**VPS4A, vesicle-fusing ATPase in Equus caballus [A0A3Q2HUA3]**

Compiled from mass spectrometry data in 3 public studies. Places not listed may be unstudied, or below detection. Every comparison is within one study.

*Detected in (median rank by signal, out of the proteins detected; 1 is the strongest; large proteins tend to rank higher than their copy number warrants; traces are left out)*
right atrium — rank 710 of 3000 (1 study)
left atrium — rank 1200 of 3100 (1 study)
articular cartilage — rank 1700 of 3000 (1 study)
common digital extensor tendon — rank 2600 of 3800 (1 study)
superficial digital flexor tendon — rank 2900 of 4600 (1 study)